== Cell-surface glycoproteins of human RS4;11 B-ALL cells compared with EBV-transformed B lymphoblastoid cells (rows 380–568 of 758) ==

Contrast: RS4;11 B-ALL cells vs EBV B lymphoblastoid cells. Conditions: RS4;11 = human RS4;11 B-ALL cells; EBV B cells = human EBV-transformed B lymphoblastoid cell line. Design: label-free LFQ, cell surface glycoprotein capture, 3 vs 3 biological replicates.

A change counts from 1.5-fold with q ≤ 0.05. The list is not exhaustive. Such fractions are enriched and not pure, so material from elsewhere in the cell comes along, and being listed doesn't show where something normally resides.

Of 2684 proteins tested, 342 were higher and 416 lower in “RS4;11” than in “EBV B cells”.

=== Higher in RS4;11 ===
gene,protein_name,factor,consistent_replicates
TAF15,TATA-binding protein-associated factor 2N,3.5x,2/2
KIF22,Kinesin-like protein KIF22,3.5x,3/3
ITGB1,Integrin beta-1,3.5x,3/3
PC,"Pyruvate carboxylase, mitochondrial",3.4x,3/3
MYO18A,Unconventional myosin-XVIIIa,3.4x,3/3
LPAR2,Lysophosphatidic acid receptor 2,3.4x,3/3
PAN3,PAN2-PAN3 deadenylation complex subunit PAN3,3.4x,2/2
ZMYM2,Zinc finger MYM-type protein 2,3.3x,3/3
AAAS,Aladin,3.2x,3/3
SLC11A2,Natural resistance-associated macrophage protein 2,3.2x,3/3
HSDL1,Inactive hydroxysteroid dehydrogenase-like protein 1,3.1x,3/3
TMCO1,Calcium load-activated calcium channel,3.1x,3/3
KEAP1,Kelch-like ECH-associated protein 1,3.1x,3/3
PRDX1,Peroxiredoxin-1,3.1x,3/3
ASAH1,Acid ceramidase,3.1x,3/3
PTGFRN,Prostaglandin F2 receptor negative regulator,3x,3/3
GSTP1,Glutathione S-transferase P,3x,3/3
SLC44A2,Choline transporter-like protein 2,3x,3/3
SLC25A24,Mitochondrial adenyl nucleotide antiporter SLC25A24,3x,3/3
ZNF512,Zinc finger protein 512,2.9x,3/3
HMGB1,High mobility group protein B1,2.9x,3/3
PRNP,Major prion protein,2.9x,3/3
ARID2,AT-rich interactive domain-containing protein 2,2.9x,3/3
CTCF,Transcriptional repressor CTCF,2.9x,3/3
EHMT2,Histone-lysine N-methyltransferase EHMT2,2.9x,3/3
HMGB2,High mobility group protein B2,2.9x,3/3
PTGER4,Prostaglandin E2 receptor EP4 subtype,2.9x,3/3
ARG1,Arginase-1,2.9x,2/2
PTPN11,Tyrosine-protein phosphatase non-receptor type 11,2.8x,3/3
H3C15,Histone H3.2,2.8x,3/3
ICAM2,Intercellular adhesion molecule 2,2.8x,3/3
SLC7A5,Large neutral amino acids transporter small subunit 1,2.8x,3/3
LRRC8B,Volume-regulated anion channel subunit LRRC8B,2.8x,3/3
ADAM10,Disintegrin and metalloproteinase domain-containing protein 10,2.8x,3/3
PLXNA3,Plexin-A3,2.7x,3/3
SRSF10,Serine/arginine-rich splicing factor 10,2.7x,2/2
RHOT1,Mitochondrial Rho GTPase 1,2.7x,3/3
CLCN7,H(+)/Cl(-) exchange transporter 7,2.7x,2/2
PPP1CB,Serine/threonine-protein phosphatase PP1-beta catalytic subunit,2.7x,3/3
THAP11,THAP domain-containing protein 11,2.7x,3/3
SERPINH1,Serpin H1,2.7x,3/3
DCXR,L-xylulose reductase,2.6x,3/3
GOLGA3,Golgin subfamily A member 3,2.6x,2/2
NDC1,Nucleoporin NDC1,2.6x,3/3
RANBP1,Ran-specific GTPase-activating protein,2.5x,3/3
ERGIC1,Endoplasmic reticulum-Golgi intermediate compartment protein 1,2.5x,3/3
PRDX2,Peroxiredoxin-2,2.5x,3/3
PHGDH,D-3-phosphoglycerate dehydrogenase,2.5x,3/3
SEMA4C,Semaphorin-4C,2.5x,3/3

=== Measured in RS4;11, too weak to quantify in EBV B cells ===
gene,protein,replicates_detected
LILRB2,Leukocyte immunoglobulin-like receptor subfamily B member 2,3/3
CSNK1G3,Casein kinase I isoform gamma-3,3/3
ZEB2,Zinc finger E-box-binding homeobox 2,3/3
HPRT1,Hypoxanthine-guanine phosphoribosyltransferase,3/3
ABCD1,ATP-binding cassette sub-family D member 1,3/3
FAM234B,Protein FAM234B,3/3
LEF1,Lymphoid enhancer-binding factor 1,3/3
ADGRG1,Adhesion G-protein coupled receptor G1,3/3
MTCL1,Microtubule cross-linking factor 1,3/3
CERK,Ceramide kinase,3/3
CALHM2,Calcium homeostasis modulator protein 2,3/3
UCHL1,Ubiquitin carboxyl-terminal hydrolase isozyme L1,3/3
MRPL32,Large ribosomal subunit protein bL32m,3/3
WDR70,WD repeat-containing protein 70,3/3
PATZ1,"POZ-, AT hook-, and zinc finger-containing protein 1",3/3
AURKAIP1,Small ribosomal subunit protein mS38,3/3
NUDT11/NUDT10/NUDT4,Diphosphoinositol polyphosphate phosphohydrolase 3-beta,3/3
ACVR1,Activin receptor type-1,3/3
STK38,Serine/threonine-protein kinase 38,3/3
ZNF768,Zinc finger protein 768,3/3
LRFN2,Leucine-rich repeat and fibronectin type-III domain-containing protein 2,3/3
SRCAP,Helicase SRCAP,3/3
KAT6A,Histone acetyltransferase KAT6A,3/3
ULBP3,UL16-binding protein 3,3/3
KMT2A,Histone-lysine N-methyltransferase 2A,3/3
ACE,Angiotensin-converting enzyme,3/3
SMYD3,Histone-lysine N-methyltransferase SMYD3,3/3
NECTIN3,Nectin-3,3/3
KIF18B,Kinesin-like protein KIF18B,3/3
PAK2/PAK3,Serine/threonine-protein kinase PAK 2,3/3
TCF12,Transcription factor 12,3/3
ACTN1,Alpha-actinin-1,3/3
KIF4A/KIF4B,Chromosome-associated kinesin KIF4A,3/3
ZC3HC1,Zinc finger C3HC-type protein 1,3/3
SDK1,Protein sidekick-1,3/3
CDKN2AIP,CDKN2A-interacting protein,3/3
APEX1,DNA repair nuclease/redox regulator APEX1,3/3
TXNIP,Thioredoxin-interacting protein,3/3
CST7,Cystatin-F,3/3
NUDCD1,NudC domain-containing protein 1,3/3
FBXO45,F-box/SPRY domain-containing protein 1,3/3
FLT4,Vascular endothelial growth factor receptor 3,3/3
XKR4,XK-related protein 4,3/3

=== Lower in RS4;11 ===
gene,description,factor,consistent_replicates
LCK,Tyrosine-protein kinase Lck,4.8x,2/2
HLA-E,"HLA class I histocompatibility antigen, alpha chain E",4.8x,3/3
RPL22L1,Ribosomal protein eL22-like,4.7x,3/3
SLC9A7,Sodium/hydrogen exchanger 7,4.7x,2/2
CD74,HLA class II histocompatibility antigen gamma chain,4.5x,3/3
STK4,Serine/threonine-protein kinase 4,4.5x,3/3
ILK,Scaffold protein ILK,4.5x,3/3
GFPT1,Glutamine--fructose-6-phosphate aminotransferase [isomerizing] 1,4.5x,3/3
GBF1,Golgi-specific brefeldin A-resistance guanine nucleotide exchange factor 1,4.4x,3/3
SUCLG2,"Succinate--CoA ligase [GDP-forming] subunit beta, mitochondrial",4.4x,3/3
RASAL3,RAS protein activator like-3,4.3x,3/3
LGALS9,Galectin-9,4.3x,3/3
IFNGR1,Interferon gamma receptor 1,4.2x,3/3
APOBEC3C,DNA dC->dU-editing enzyme APOBEC-3C,4.2x,3/3
ERAP2,Endoplasmic reticulum aminopeptidase 2,4.2x,3/3
GPM6A,Neuronal membrane glycoprotein M6-a,4.2x,3/3
CD84,SLAM family member 5,4.2x,3/3
RFTN1,Raftlin,4.1x,3/3
SEMA4A,Semaphorin-4A,4.1x,3/3
RAB8A,Ras-related protein Rab-8A,4x,3/3
IL27RA,Interleukin-27 receptor subunit alpha,4x,3/3
IL10RB,Interleukin-10 receptor subunit beta,3.9x,3/3
HCLS1,Hematopoietic lineage cell-specific protein,3.9x,3/3
SLC2A3,"Solute carrier family 2, facilitated glucose transporter member 3",3.9x,3/3
PDLIM1,PDZ and LIM domain protein 1,3.8x,3/3
SEC22B,Vesicle-trafficking protein SEC22b,3.8x,3/3
IKZF3,Zinc finger protein Aiolos,3.7x,3/3
AUP1,Lipid droplet-regulating VLDL assembly factor AUP1,3.7x,3/3
ITPR2,"Inositol 1,4,5-trisphosphate-gated calcium channel ITPR2",3.6x,3/3
DCTN1,Dynactin subunit 1,3.6x,3/3
ILVBL,2-hydroxyacyl-CoA lyase 2,3.6x,3/3
MAN1B1,"Endoplasmic reticulum mannosyl-oligosaccharide 1,2-alpha-mannosidase",3.6x,3/3
ORAI1,Calcium release-activated calcium channel protein 1,3.6x,3/3
IDH3G,"Isocitrate dehydrogenase [NAD] subunit gamma, mitochondrial",3.6x,3/3
CNNM2,Metal transporter CNNM2,3.6x,3/3
SMARCA2,SWI/SNF-related matrix-associated actin-dependent regulator of chromatin subfamily A member 2,3.6x,3/3
SLC43A2,Large neutral amino acids transporter small subunit 4,3.5x,3/3
ERP44,Endoplasmic reticulum resident protein 44,3.5x,3/3
GOLM2,Protein GOLM2,3.5x,3/3
MLH1,DNA mismatch repair protein Mlh1,3.5x,3/3
RHOG,Rho-related GTP-binding protein RhoG,3.5x,3/3
ALG2,"Alpha-1,3/1,6-mannosyltransferase ALG2",3.5x,3/3
PSMA5,Proteasome subunit alpha type-5,3.5x,3/3
DIAPH1,Protein diaphanous homolog 1,3.5x,3/3
STAT5A,Signal transducer and activator of transcription 5A,3.5x,2/2
IGHD,Immunoglobulin heavy constant delta,3.4x,3/3
CDK2,Cyclin-dependent kinase 2,3.4x,3/3
TAPBP,Tapasin,3.4x,3/3

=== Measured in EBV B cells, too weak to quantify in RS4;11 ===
gene_name,name,replicates_detected
TRAF3,TNF receptor-associated factor 3,3/3
ENPP4,Bis(5'-adenosyl)-triphosphatase ENPP4,3/3
GSDME,Gasdermin-E,3/3
LSP1,Lymphocyte-specific protein 1,3/3
GLIPR1,Glioma pathogenesis-related protein 1,3/3
KSR1,Kinase suppressor of Ras 1,3/3
SEC11C,Signal peptidase complex catalytic subunit SEC11C,3/3
NCF2,Neutrophil cytosol factor 2,3/3
TNFRSF18,Tumor necrosis factor receptor superfamily member 18,3/3
IL12RB1,Interleukin-12 receptor subunit beta-1,3/3
DGKA,Diacylglycerol kinase alpha,3/3
MYO6,Unconventional myosin-VI,3/3
AGPAT3,1-acyl-sn-glycerol-3-phosphate acyltransferase gamma,3/3
STK38L,Serine/threonine-protein kinase 38-like,3/3
IGF2BP1,Insulin-like growth factor 2 mRNA-binding protein 1,3/3
MGAT5,"Alpha-1,6-mannosylglycoprotein 6-beta-N-acetylglucosaminyltransferase A",3/3
B3GNT2,"N-acetyllactosaminide beta-1,3-N-acetylglucosaminyltransferase 2",3/3
LSM12,Protein LSM12,3/3
FBXO6,F-box only protein 6,3/3
STARD3NL,STARD3 N-terminal-like protein,3/3
PLEK,Pleckstrin,3/3
CCR6,C-C chemokine receptor type 6,3/3
FUT8,"Alpha-(1,6)-fucosyltransferase",3/3
FNBP1,Formin-binding protein 1,3/3
EXOC3,Exocyst complex component 3,3/3
TMEM263,Transmembrane protein 263,3/3
PRKAA1,5'-AMP-activated protein kinase catalytic subunit alpha-1,3/3
YIF1A,Protein YIF1A,3/3
PSMA7,Proteasome subunit alpha type-7,3/3
SERPINB9,Serpin B9,3/3
B4GALT1,"Beta-1,4-galactosyltransferase 1",3/3
PSMD5,26S proteasome non-ATPase regulatory subunit 5,3/3
VCAM1,Vascular cell adhesion protein 1,3/3
XPO6,Exportin-6,3/3
LIPH,Lipase member H,3/3
CARMIL2,"Capping protein, Arp2/3 and myosin-I linker protein 2",3/3
PPP1R16B,Protein phosphatase 1 regulatory inhibitor subunit 16B,3/3
TNFRSF1B,Tumor necrosis factor receptor superfamily member 1B,3/3
BRD9,Bromodomain-containing protein 9,3/3
CIAO2B,Cytosolic iron-sulfur assembly component 2B,3/3
CXCR3,C-X-C chemokine receptor type 3,3/3
DENND4A,C-myc promoter-binding protein,3/3
AFAP1L2,Actin filament-associated protein 1-like 2,3/3
ZC3H7A,Zinc finger CCCH domain-containing protein 7A,3/3
CBX6,Chromobox protein homolog 6,3/3
UBLCP1,Ubiquitin-like domain-containing CTD phosphatase 1,3/3
ST3GAL1,"CMP-N-acetylneuraminate-beta-galactosamide-alpha-2,3-sialyltransferase 1",3/3
DEF6,Differentially expressed in FDCP 6 homolog,3/3
NR3C1,Glucocorticoid receptor,3/3